## Rattus norvegicus Retsat, All-trans-retinol 13,14-reductase [Q8VHE9]

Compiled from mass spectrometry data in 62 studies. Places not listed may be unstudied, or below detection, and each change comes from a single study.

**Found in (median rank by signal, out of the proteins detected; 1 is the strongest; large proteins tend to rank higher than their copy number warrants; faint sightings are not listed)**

• liver; no. 540 of 3300 (12 studies, middle half 410 to 720)
• left ventricle; no. 760 of 5400 (1 study)
• right ventricle; no. 860 of 5300 (1 study)
• primary hepatocytes; no. 730 of 2200 (1 study)
• left atrium; no. 1200 of 5600 (1 study)
• right atrium; no. 1300 of 5700 (1 study)
• kidney; no. 1200 of 4000 (6 studies, 580 to 1700)
• INS-1 832/13 cells; no. 1100 of 3200 (1 study)
• kidney tubules; no. 1700 of 5900 (1 study)
• Sertoli cells; no. 1500 of 4400 (1 study)
• biotube graft; no. 930 of 1600 (1 study)
• INS-1E cells; no. 2400 of 10000 (1 study)
• heart left ventricle; no. 1400 of 3400 (3 studies, 1300 to 2100)
• heart; no. 1600 of 4100 (8 studies, middle half 1300 to 2100)
• glomerulus; no. 2000 of 6200 (1 study)
• cardiomyocyte-neuron co-culture; no. 1300 of 2500 (1 study)
• cardiomyocytes; no. 1800 of 4200 (2 studies, 1700 to 1800)
• trigeminal ganglion; no. 2000 of 4800 (1 study)
• R28 cells; no. 1900 of 4200 (1 study)
• thymus; no. 1800 of 3800 (1 study)
• testis; no. 1700 of 3000 (4 studies, 930 to 2700)
• cerebellar white matter; no. 2200 of 4900 (1 study)
• atrial cardiomyocytes; no. 2100 of 4400 (1 study)
• prostate; no. 2000 of 3900 (1 study)
• lateral septum; no. 2000 of 3800 (1 study)
• frontal cortex; no. 2900 of 6700 (1 study)
• skeletal muscle; no. 2200 of 3400 (1 study)
• bone marrow mesenchymal stromal cells; no. 3200 of 7300 (1 study)
• hippocampus; no. 2900 of 5600 (5 studies, 1200 to 3700)
• spinal cord; no. 3000 of 5500 (4 studies, 1700 to 4300)
• INS-1 cells; no. 2900 of 5000 (1 study)
• lung; no. 2900 of 5100 (3 studies, 1800 to 3000)
• cerebellum molecular layer; no. 3000 of 5100 (1 study)
• NR8383 cells; no. 3300 of 6000 (1 study)
• medial prefrontal cortex; no. 2900 of 4500 (1 study)
• neurointermediate lobe of pituitary; no. 4300 of 7400 (2 studies, 3500 to 5100)

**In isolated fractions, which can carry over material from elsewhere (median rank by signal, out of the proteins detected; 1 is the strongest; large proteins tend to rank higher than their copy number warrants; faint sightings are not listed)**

• liver, microsomes; no. 100 of 5400 (1 study)
• L6 myoblasts, membranes; no. 590 of 6200 (1 study)
• INS-1E cells, membranes; no. 1200 of 9300 (1 study)
• hippocampus, synaptoneurosomes; no. 990 of 3800 (1 study)

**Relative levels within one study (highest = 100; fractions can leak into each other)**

• left ventricle 100, right ventricle 82, left atrium 45, right atrium 35
• liver 100, testis 32, kidney 29, heart 12, down to brain 5
• kidney 100, skeletal muscle 56, testis 49, lung 38
• fractions of INS-1E cells: membranes 100, whole 40, nucleus 18

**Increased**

• neonatal rat ventricular myocytes in culture | Tbx18 transduction vs GFP transduction | 1.6× (n=5)
• primary cells from DMBA-induced mammary tumours of female Wistar rats, expanded in culture | 3D spheroid culture vs 2D monolayer culture | 1.6× (n=5)

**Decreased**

• cerebral arteries of spontaneously hypertensive rats vs cerebral arteries of Wistar Kyoto rats | spontaneously hypertensive vs normotensive Wistar Kyoto rats at 30 weeks | 2.3× (n=4)
• ventricular heart tissue of 3-week-old rats | Rbm20 knockout vs wild type | 2.2× (n=8)

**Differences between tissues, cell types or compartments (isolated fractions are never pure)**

• Rattus norvegicus | brain vs liver | 5.2× lower (n=3)
• Rattus norvegicus INS-1E cells | membrane fraction vs total lysate | 2× higher (n=3)
• Rattus norvegicus INS-1E cells | nucleus vs total lysate | 2.4× lower (n=3)
• Rattus norvegicus | kidney vs lung | 4.5× higher (n=8, technical repeats)
• Rattus norvegicus | kidney vs liver | 2.2× lower (n=3)
• heart tissue of rats | left atrium vs left ventricle | 2.2× lower (n=3)
• Rattus norvegicus | liver vs brain | 20× higher (n=8, technical repeats)
• Rattus norvegicus | lung vs kidney | 2.7× lower (n=4)
• heart tissue of rats | right atrium vs right ventricle | 2.1× lower (n=3)
• Rattus norvegicus | testis vs liver, both fresh frozen | 3.7× lower (n=4)
• Rattus norvegicus | testis vs kidney | 1.9× lower (n=4)
• Rattus norvegicus | testis vs liver | 2.7× lower (n=3)